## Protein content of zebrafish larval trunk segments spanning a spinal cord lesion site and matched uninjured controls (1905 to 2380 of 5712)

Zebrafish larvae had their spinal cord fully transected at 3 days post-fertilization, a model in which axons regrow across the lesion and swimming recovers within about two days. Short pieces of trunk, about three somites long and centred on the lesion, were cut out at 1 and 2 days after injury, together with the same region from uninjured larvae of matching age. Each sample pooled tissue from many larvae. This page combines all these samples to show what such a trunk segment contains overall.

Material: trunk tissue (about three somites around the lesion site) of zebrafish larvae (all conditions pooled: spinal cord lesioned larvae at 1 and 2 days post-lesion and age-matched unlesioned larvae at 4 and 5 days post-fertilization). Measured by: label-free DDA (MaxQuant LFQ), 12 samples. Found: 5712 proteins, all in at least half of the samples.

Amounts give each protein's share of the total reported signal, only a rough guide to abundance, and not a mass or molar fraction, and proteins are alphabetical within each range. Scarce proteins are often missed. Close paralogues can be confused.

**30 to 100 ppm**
Gene,Name
A0A0G2KW52,Ncstrn_small domain-containing protein
A0A2R8RRY0,Uncharacterized protein
abcb4,"ATP-binding cassette, sub-family B (MDR/TAP), member 4"
abcb6a,"ATP-binding cassette, sub-family B (MDR/TAP), member 6a"
abce1,"ATP-binding cassette, sub-family E (OABP), member 1"
abhd14b,Abhydrolase domain-containing 14B
acss2,Acetyl-coenzyme A synthetase
actl6a,Actin-like 6A
adam10a,ADAM metallopeptidase domain 10a
adprh,ADP-ribosylarginine hydrolase
adrm1b,Proteasomal ubiquitin receptor ADRM1
agpat3,1-acylglycerol-3-phosphate O-acyltransferase 3
akap8l,A kinase (PRKA) anchor protein 8-like
akr7a3,"Aldo-keto reductase family 7, member A3 (aflatoxin aldehyde reductase)"
aldh1l1,10-formyltetrahydrofolate dehydrogenase
ankrd13a,Ankyrin repeat domain 13A
anxa1d,Annexin
aoc2,Amine oxidase
ap1m1,AP-1 complex subunit mu-1
ap2m1b/ap2m1a,AP-2 complex subunit mu-B
apip,Methylthioribulose-1-phosphate dehydratase
apoa4b.2,"Apolipoprotein A-IV b, tandem duplicate 2"
arcn1b,Coatomer subunit delta
arhgef1b,Rho guanine nucleotide exchange factor (GEF) 1b
arl3,ADP-ribosylation factor-like protein 3
arpc1b,Actin-related protein 2/3 complex subunit
asap2b,"ArfGAP with SH3 domain, ankyrin repeat and PH domain 2b"
asns,Asparagine synthetase [glutamine-hydrolyzing]
atad1b,Outer mitochondrial transmembrane helix translocase
atl3,Atlastin 3
atp1a1a.2,Sodium/potassium-transporting ATPase subunit alpha
atp1b3a,Sodium/potassium-transporting ATPase subunit beta
atp6v1c1a,V-type proton ATPase subunit C 1-A
atp6v1d,ATPase H+-transporting V1 subunit D
atp8b1,Phospholipid-transporting ATPase
bag2,BCL2-associated athanogene 2
bet1,Bet1 golgi vesicular membrane-trafficking protein
bet1l,BET1-like protein
birc6,Baculoviral IAP repeat-containing 6
brk1,Probable protein BRICK1
brox,BRO1 domain-containing protein BROX
bxdc2,Brix domain-containing 2
CABZ01073118.1,Sperm associated antigen 9
cacng6b,"Calcium channel, voltage-dependent, gamma subunit 6b"
capn2l,"Calpain 2, (m/II) large subunit,-like"
caprin1b,Cell cycle-associated protein 1b
cat,Catalase
ccdc124,Coiled-coil domain-containing protein 124
ccdc47,PAT complex subunit CCDC47
cfhl4,Complement factor H-like 4
chd4b,Chromodomain helicase DNA-binding protein 4b
chd9,Chromodomain helicase DNA-binding protein 9
chl1b,Cell adhesion molecule L1-like b
chmp6,Charged multivesicular body protein 6
ciapin1,Anamorsin
cisd2,CDGSH iron-sulfur domain-containing protein 2
clic1,Chloride intracellular channel protein
cnot1,CCR4-NOT transcription complex subunit 1
coa7,Cytochrome c oxidase assembly factor 7
col17a1a,"Collagen, type XVII, alpha 1a"
commd5,COMM domain-containing 5
cops2,COP9 signalosome complex subunit 2
copz1,Coatomer subunit zeta
coq7,"5-demethoxyubiquinone hydroxylase, mitochondrial"
coro6,Coronin
cpne3,Copine III
cpsf6,Cleavage and polyadenylation specificity factor subunit 6
crabp2a,Cellular retinoic acid binding protein type II
crip2,Cysteine-rich protein 2
crk,V-crk avian sarcoma virus CT10 oncogene homolog
csde1,"Cold shock domain-containing E1, RNA-binding"
csnk1a1,"Casein kinase 1, alpha 1"
csnk1g1,Casein kinase I isoform gamma-1
csrp1a,Cysteine and glycine-rich protein 1
cstf2,"Cleavage stimulation factor, 3 pre-RNA, subunit 2"
cstf3,"Cleavage stimulation factor, 3 pre-RNA, subunit 3"
ctnnb2,"Catenin, beta 2"
ctsbb,Cathepsin Bb
ctsh,Cathepsin H
ctsk,Cathepsin K
CU929240.1,Protein argonaute-2
cyb5r1,NADH-cytochrome b5 reductase
cyfip1,Cytoplasmic FMR1-interacting protein 1 homolog
ddrgk1,DDRGK domain-containing protein 1
ddt,D-dopachrome tautomerase
ddx19,"DEAD/H (Asp-Glu-Ala-Asp/His) box polypeptide 19 (DBP5 homolog, yeast)"
ddx3,DEAD-box helicase 3 X-linked a
dek,DEK proto-oncogene
dhdh,"Trans-1,2-dihydrobenzene-1,2-diol dehydrogenase"
dmgdh,Dimethylglycine dehydrogenase
dnajb11,DnaJ heat shock protein family (Hsp40) member B11
dpep1,Dipeptidase
dpp9,Dipeptidyl peptidase 9
dr1,Down-regulator of transcription 1
drg1,Developmentally-regulated GTP-binding protein 1
drg2,Developmentally-regulated GTP-binding protein 2
dtng,Dystrobrevin
eea1,Early endosome antigen 1
ehd3,EH-domain-containing 3
eif1axb,Eukaryotic translation initiation factor 1A X-linked b
eif2a,Eukaryotic translation initiation factor 2A
eml2,EMAP-like 2
enah,ENAH actin regulator
eno2,Eno2 protein
entpd1,Ectonucleoside triphosphate diphosphohydrolase 1
ephx2,"Epoxide hydrolase 2, cytoplasmic"
eps8l1,Eps8-like 1a
erlin1,Erlin-1
erp44,Endoplasmic reticulum protein 44
ezrb,Ezrin
f11r.1,"F11 receptor, tandem duplicate 1"
faf1,Fas (TNFRSF6)-associated factor 1
faf2,Fas-associated factor family member 2
fah,Fumarylacetoacetase
fap,"Fibroblast activation protein, alpha"
farsa,Phenylalanine--tRNA ligase alpha subunit
farsb,Phenylalanyl-tRNA synthetase subunit beta
fdx1,Ferredoxin 1
fdxr,"NADPH:adrenodoxin oxidoreductase, mitochondrial"
fkbp1b,Peptidylprolyl isomerase
fkbp7,Peptidylprolyl isomerase
fmo5,Dimethylaniline monooxygenase
frem2b,FRAS1-related extracellular matrix 2b
fscn1a,Fascin
ftr82,"FinTRIM family, member 82"
fuca1.1,Alpha-L-fucosidase
fus,FUS RNA-binding protein
g6pd,Glucose-6-phosphate 1-dehydrogenase
gadd45gip1,"Growth arrest and DNA-damage-inducible, gamma-interacting protein 1"
ganaba,Neutral alpha-glucosidase AB
gbf1,Golgi brefeldin A-resistant guanine nucleotide exchange factor 1
gfpt1,Glutamine--fructose-6-phosphate transaminase 1
glg1a,Golgi glycoprotein 1a
gmpr2,GMP reductase
gmps,Guanine monophosphate synthase
gorasp2,Golgi reassembly-stacking protein 2
gpm6aa,Glycoprotein M6Aa
gps1,G protein pathway suppressor 1
grsf1,G-rich RNA sequence-binding factor 1
gyg1b,Glycogenin 1b
h1fx,"H1 histone family, member X"
hdgfl2,Hepatoma-derived growth factor-related protein 2
hgs,Hepatocyte growth factor-regulated tyrosine kinase substrate
hibadha,3-hydroxyisobutyrate dehydrogenase
hk1,Hexokinase 1
hmgcl,3-hydroxy-3-methylglutaryl-CoA lyase
hnrnpc,Heterogeneous nuclear ribonucleoprotein C
hnrnpl2,Heterogeneous nuclear ribonucleoprotein L2
hnrnpr,Heterogeneous nuclear ribonucleoprotein R
hnrpkl,"Heterogeneous nuclear ribonucleoprotein K,-like"
hsd17b12a,Very-long-chain 3-oxoacyl-CoA reductase-A
hsd17b12b,Very-long-chain 3-oxoacyl-CoA reductase-B
hspa14,Heat shock 70 kDa protein 14
iars2,"Isoleucyl-tRNA synthetase 2, mitochondrial"
id:ibd3446,Uncharacterized protein LOC445063
impa1,Inositol-1-monophosphatase
ipo9,Importin 9
iqgap2,IQ motif-containing GTPase-activating protein 2
irf2bp1,Interferon regulatory factor 2-binding protein 1
ist1,IST1 factor-associated with ESCRT-III
itga6b,"Integrin, alpha 6b"
itgb1b,Integrin beta
kpna5,Importin subunit alpha-6
lama4,"Laminin, alpha 4"
lama5,"Laminin, alpha 5"
lamb1b,"Laminin, beta 1b"
lap3,Leucine aminopeptidase 3
larp1b,La ribonucleoprotein 1B
larp4ab,La ribonucleoprotein 4Ab
lgals3,Galectin
lgals9l1,Galectin
lgmn,Legumain
lima1a,LIM domain and actin-binding 1a
limd2,LIM domain-containing 2
lman1,"Lectin, mannose-binding, 1"
LOC100329813,Uncharacterized protein
LOC100330353,Plakophilin 3b
LOC101884882,
LOC557191,"Guanylate cyclase 1, soluble, beta 2"
LOC559637,C2 domain-containing protein
LOC795051,PDZ domain-containing protein
LOC796572,Synthesis of cytochrome C oxidase 1
lonp1,"Lon protease homolog, mitochondrial"
lpp,LIM domain-containing preferred translocation partner in lipoma
lsm12a,Protein LSM12 homolog A
lsm14ab,LSM14A mRNA-processing body assembly factor b
lsp1b,Lymphocyte specific protein 1 b isoform 1
lta4h,Leukotriene A(4) hydrolase
ltv1,Protein LTV1 homolog
luc7l3,LUC7-like 3 pre-mRNA-splicing factor
LYRM7,Complex III assembly factor LYRM7
m6pr,Cation-dependent mannose-6-phosphate receptor
man2b1,Alpha-mannosidase
map2k6,Dual specificity mitogen-activated protein kinase kinase 6
mapk14a,Mitogen-activated protein kinase 14A
mapk8,Mitogen-activated protein kinase 8
mat1a,S-adenosylmethionine synthase
mb,Myoglobin
mcm2,DNA helicase
mcm3,DNA helicase
mcm5,DNA helicase
mcrip1,Mapk-regulated corepressor-interacting protein 1
mcts1,Malignant T-cell-amplified sequence 1
mdka,Midkine a
metap2b,Methionine aminopeptidase 2
mgarpa,Si:ch211-235e9.8
micu1,"Calcium uptake protein 1, mitochondrial"
mlec,Malectin
mrc1a,"Mannose receptor, C type 1a"
mrpl17,Mitochondrial ribosomal protein L17
mrpl32,Mitochondrial ribosomal protein L32
mrpl4,Large ribosomal subunit protein uL4m
mrpl45,Mitochondrial ribosomal protein L45
mrps16,Mitochondrial ribosomal protein S16
mrps18c,Mitochondrial ribosomal protein S18C
mrps22,Mitochondrial ribosomal protein S22
mrps5,Mitochondrial ribosomal protein S5
mt-nd5,NADH-ubiquinone oxidoreductase chain 5
mybbp1a,Myb-binding protein 1A-like protein
myha,"Myosin, heavy chain a"
myo18aa,Myosin XVIIIAa
myo1eb,Myosin IEb
myot,Myotilin
myoz3a,Myozenin 3a
naa30,"N-alpha-acetyltransferase 30, NatC catalytic subunit"
napab,N-ethylmaleimide sensitive fusion protein attachment protein alpha
nasp,Nuclear autoantigenic sperm protein (histone-binding)
ndrg3a,N-myc downstream regulated family member 3a
ndufv3,NADH:ubiquinone oxidoreductase subunit V3
neflb,"Neurofilament, light polypeptide b"
neu1,Neuraminidase 1
nomo,Nodal modulator
npepl1,Aminopeptidase-like 1
ntmt1,N-terminal Xaa-Pro-Lys N-methyltransferase 1
nubp1,Cytosolic Fe-S cluster assembly factor nubp1
nudt5,Nudix (nucleoside diphosphate-linked moiety X)-type motif 5
oclna,Occludin
ogn,"Osteoglycin, paralog a"
ogt.1,"O-linked N-acetylglucosamine (GlcNAc) transferase, tandem duplicate 1"
ostf1,Osteoclast-stimulating factor 1
OTTDARG00000022263,STT3 oligosaccharyltransferase complex catalytic subunit B
oxa1l,OXA1L mitochondrial inner membrane protein
p4ha1a,"Prolyl 4-hydroxylase, alpha polypeptide I a"
pacsin2,Protein kinase C and casein kinase substrate in neurons 2
pacsin3,Protein kinase C and casein kinase substrate in neurons 3
pah,
pald1,Paladin
palld,"Palladin, cytoskeletal-associated protein"
papss1,3-phosphoadenosine 5-phosphosulfate synthase 1
papss2b,3-phosphoadenosine 5-phosphosulfate synthase 2
parp1,Poly [ADP-ribose] polymerase 1
pbld2,Phenazine biosynthesis-like protein domain-containing 2
pcxb,Pyruvate carboxylase
pdhx,Dihydrolipoamide acetyltransferase component of pyruvate dehydrogenase complex
pdxka,"Pyridoxal (pyridoxine, vitamin B6) kinase a"
pfkpa,ATP-dependent 6-phosphofructokinase
pgm2,Phosphoglucomutase 2
phpt1,Phosphohistidine phosphatase 1
pitpnb,"Phosphatidylinositol transfer protein, beta"
plaa,Phospholipase A2-activating protein
plod3,Plod3 protein
plp2,Proteolipid protein 2
pmpca,"Peptidase, mitochondrial-processing subunit alpha"
pmpcb,"Peptidase, mitochondrial-processing subunit beta"
pnp5a,Purine nucleoside phosphorylase
polr2b,DNA-directed RNA polymerase subunit beta
polr2h,"DNA-directed RNA polymerases I, II, and III subunit RPABC3"
popdc1,Popeye domain-containing protein 1
porb,NADPH--cytochrome P450 reductase
ppa2,Inorganic pyrophosphatase 2
ppp1cb,Serine/threonine-protein phosphatase
ppp1r12a,Protein phosphatase 1 regulatory subunit 12A
ppp1r7,Protein phosphatase 1 regulatory subunit 7
ppp2r2ab,Serine/threonine-protein phosphatase 2A 55 kDa regulatory subunit B
ppp2r4,Serine/threonine-protein phosphatase 2A activator
ppp2r5eb,Serine/threonine protein phosphatase 2A regulatory subunit
ppp3ccb,Serine/threonine-protein phosphatase
ppp6r3,"Protein phosphatase 6, regulatory subunit 3"
prkacaa,"Protein kinase, cAMP-dependent, catalytic, alpha, genome duplicate a"
prkag3b,"Protein kinase, AMP-activated, gamma 3b non-catalytic subunit"
prkar1aa,cAMP-dependent protein kinase type I-alpha regulatory subunit
prkca,Protein kinase C
prkra,Interferon-inducible double-stranded RNA-dependent protein kinase activator A homolog
prmt5,Protein arginine N-methyltransferase 5
prr33,Proline-rich 33
prrc1,Protein PRRC1
prrc2c,Proline-rich coiled-coil 2C
prxl2b,Prostamide/prostaglandin F synthase
psap,Prosaposin
psmd4a,"Proteasome 26S subunit, non-ATPase 4a"
ptk7a,Protein tyrosine kinase 7a
ptmab,Prothymosin alpha-B
purb,Transcriptional regulator protein Pur-beta
pvalb8,Parvalbumin 8
pxna,Paxillin
pym1,Partner of Y14 and mago
rab11al,"RAB11a, member RAS oncogene family,-like"
rab5c,"RAB5C, member RAS oncogene family"
rabif,Rab-interacting factor
ralab,V-ral simian leukemia viral oncogene homolog Ab (ras-related)
ranbp3b,RAN-binding protein 3b
rangap1a,RAN GTPase-activating protein 1a
rbbp9,Retinoblastoma-binding protein 9
rbm12,RNA-binding motif protein 12
rbm22,Pre-mRNA-splicing factor RBM22
rbms1b,"RNA-binding motif, single stranded-interacting protein 1b"
relch,RAB11-binding protein RELCH homolog
rnaset2,Ribonuclease T2
rpl7l1,Ribosomal protein L7-like 1
rps6ka1,Ribosomal protein S6 kinase
rps6ka3a,Ribosomal protein S6 kinase
rps6kb1b,Ribosomal protein S6 kinase
rsu1,Ras suppressor protein 1
ruvbl1,RuvB-like 1
s100b,"S100 calcium-binding protein, beta (neural)"
s100w,S100 calcium-binding protein W
sae1,SUMO-activating enzyme subunit 1
samhd1,Deoxynucleoside triphosphate triphosphohydrolase SAMHD1
sar1b,SAR1a gene homolog 2 (S. cerevisiae)
sarnp,SAP domain-containing ribonucleoprotein
scaf4b,SR-related CTD-associated factor 4b
sdcbp2,Sdcbp protein
sdhaf4,Succinate dehydrogenase complex assembly factor 4
sec22bb,Vesicle-trafficking protein SEC22b-B
sec23a,Protein transport protein Sec23A
sec24a,"SEC24 homolog A, COPII coat complex component"
sec31a,Protein transport protein Sec31A
selenof,Selenoprotein F
Selenom,Selenoprotein M
selenon,Selenoprotein N
sephs1,"Selenide, water dikinase 1"
sept10,Septin 10
sept6,Septin 6
sept8a,Septin-8-A
serpina1l,"Serine (or cysteine) proteinase inhibitor, clade A (alpha-1 antiproteinase, antitrypsin), member 1,-like"
serpinc1,Antithrombin
serpinf1,"Serpin peptidase inhibitor, clade F (alpha-2 antiplasmin, pigment epithelium-derived factor), member 1"
sf3a1,"Novel protein similar to human splicing factor 3a, subunit 1, 120kD (SF3A1)"
sgca,"Sarcoglycan, alpha"
sh3d21,SH3 domain-containing 21
sh3gl1a,SH3-domain GRB2-like 1a
si:ch1073-205c8.4,NEDD8-conjugating enzyme UBC12
si:ch211-11c15.3,Thymosin beta
si:ch211-137a8.4,Enolase-phosphatase E1
si:ch211-166a6.5,Si:ch211-166a6.5
si:ch211-197h24.6,Si:ch211-197h24.6
si:ch211-197l9.4,Selenoprotein I
si:ch211-1a19.3,Rho GTPase-activating protein gacN
si:ch211-212c13.10,
si:ch211-214j8.1,N-acetylated alpha-linked acidic dipeptidase-like 1
si:ch211-256m1.8,Isoaspartyl peptidase/L-asparaginase
si:ch211-271b14.1,
si:ch211-276i12.11,
si:ch211-62a1.3,
si:ch73-131e21.5,"RAB1A, member RAS oncogene family a"
si:ch73-18b11.1,
si:ch73-74h11.1,Desmoglein-2.1-like isoform X1
si:dkey-11e23.4,Acyl-CoA thioesterase 20
si:dkey-152p16.6,Thymosin beta
si:dkey-180p18.9,"Aldo-keto reductase family 1, member B1 (aldose reductase), tandem duplicate 2"
si:dkey-21e2.15,Si:dkey-21e2.15
si:dkey-27a13.3,"Collagen, type XVI, alpha 1"
si:dkey-51e6.1,Si:dkey-51e6.1
si:dkey-65b12.6,Si:dkey-65b12.6
si:dkey-9i23.15,Si:dkey-9i23.15
si:dkeyp-86b9.1,Dynein axonemal heavy chain 10
si:zfos-411a11.2,"Cytochrome P450, family 2, subfamily Y, polypeptide 3"
slc25a20,"Solute carrier family 25 (Carnitine/acylcarnitine translocase), member 20"
slc44a2,Choline transporter-like protein 2
slc7a8b,Solute carrier family 7 member 8a
slirp,SRA stem-loop-interacting RNA-binding protein
slka,STE20-like kinase a
smarca4a,Brahma protein-like protein 1
smarcc1a,"SWI/SNF-related, matrix-associated, actin-dependent regulator of chromatin, subfamily c, member 1a"
smdt1b,Single-pass membrane protein with aspartate-rich tail 1b
smyd2a,N-lysine methyltransferase SMYD2-A
snrnp200,Small nuclear ribonucleoprotein 200 (U5)
snrnp40,Small nuclear ribonucleoprotein 40 (U5)
snrpc,U1 small nuclear ribonucleoprotein C
snrpd2,Small nuclear ribonucleoprotein Sm D2
snrpe,Small nuclear ribonucleoprotein E
snta1,Syntrophin alpha 1
snx6,Sorting nexin
spint1a,"Serine peptidase inhibitor, Kunitz type 1 a"
srp14,Signal recognition particle 14
srrm1,Serine/arginine repetitive matrix 1
srrt,Serrate RNA effector molecule homolog
srsf5b,Serine and arginine-rich-splicing factor 5b
stat5a,Signal transducer and activator of transcription
stau2,Double-stranded RNA-binding protein Staufen homolog 2
stk26,Serine/threonine protein kinase 26
stk3,Serine/threonine-protein kinase 3
stoml2,Stomatin (EPB72)-like 2
stt3a,STT3 oligosaccharyltransferase complex catalytic subunit A
stx7l,Syntaxin 7-like
sub1a,SUB1 regulator of transcription a
sumo1,Small ubiquitin-related modifier 1
supt5h,Transcription elongation factor SPT5
supt6h,Transcription elongation factor SPT6
svild,Supervillin d
syf2,Pre-mRNA-splicing factor syf2
syncripl,"Synaptotagmin-binding, cytoplasmic RNA-interacting protein,-like"
synj2bp,Synaptojanin 2-binding protein
tax1bp3,Tax1-binding protein 3
tbcd,Tubulin folding cofactor D
tbl1xr1a,Tbl1x receptor 1a
tceb2,Elongin B
tes,Testis-derived transcript (3 LIM domains)
tfam,"Transcription factor A, mitochondrial"
tgm2b,Tgm2b protein
tgm2l,"Transglutaminase 2,-like"
tgoln2,Si:ch1073-392o20.2
thoc3,THO complex 3
thrap3b,Thyroid hormone receptor-associated protein 3b
tjp1a,Tight junction protein 1a
tle3a,Gro2 protein
tm9sf3,Transmembrane 9 superfamily member
tmco1,Calcium load-activated calcium channel
tmem119b,Transmembrane protein 119b
tmem161a,Transmembrane protein 161A
tmem38a,Trimeric intracellular cation channel type A
tmsb,Thymosin beta
tnca,Zmp:0000000846
tnpo2,"Transportin 2 (Importin 3, Karyopherin beta 2b)"
tomm34,Translocase of outer mitochondrial membrane 34
tomm40l,"Translocase of outer mitochondrial membrane 40 homolog,-like"
tomm70a,Translocase of outer mitochondrial membrane 70 homolog A (S. cerevisiae)
tpp1,Tripeptidyl-peptidase 1
tppp2,Tubulin polymerization-promoting protein family member 2
tppp3,Tubulin polymerization-promoting protein family member 3
tprb,"Translocated promoter region b, nuclear basket protein"
tprg1,Tumor protein p63-regulated 1
tra2a,Transformer 2 alpha homolog
tsn,Novel protein similar to vertebrate translin (TSN)
tuba4l,Tubulin alpha chain
tubb6,Tubulin beta chain
txn2,Thioredoxin 2
txnrd1,Thioredoxin reductase 1
tyrp1b,Tyrosinase-related protein 1b
u2af1,U2 small nuclear RNA auxiliary factor 1
uap1,UDP-N-acetylglucosamine pyrophosphorylase 1
uba2,SUMO-activating enzyme subunit 2
ube2d1a,Ubiquitin-conjugating enzyme E2D 1a
ube2ia,SUMO-conjugating enzyme UBC9-A
ubl4a,Ubiquitin-like protein 4A
uchl5,Ubiquitin carboxyl-terminal hydrolase
ufl1,E3 UFM1-protein ligase 1
umps,Uridine monophosphate synthetase
upf1,Regulator of nonsense transcripts 1
uso1,USO1 vesicle transport factor
usp10,Ubiquitin carboxyl-terminal hydrolase
usp9,Ubiquitin specific protease 9
vil1,Villin 1
vps29,Vacuolar protein sorting-associated protein 29
vps4b,Vacuolar protein sorting 4 homolog B
vta1,Vesicle (multivesicular body)-trafficking 1
wars1,Tryptophanyl-tRNA synthetase
wdr3,WD repeat domain 3
wdr5,WD repeat domain 5
xpnpep1,"X-prolyl aminopeptidase (aminopeptidase P) 1, soluble"
xpo1a,"Exportin 1 (CRM1 homolog, yeast) a"
xrn2,5-3 exoribonuclease
zc3h15,Zinc finger CCCH domain-containing protein 15
zfhx3,Zinc finger homeobox 3
zgc:100870,BolA family member 3
zgc:100918,Ras-related protein rab7-like
zgc:101810,
zgc:103508,
zgc:114181,
zgc:123103,Zgc:123103
zgc:171775,Mitogen-activated protein kinase
zgc:63569,
zgc:92027,
zmym2,"Zinc finger, MYM-type 2"
znf638,Si:ch211-212k18.4
zyx,Zyxin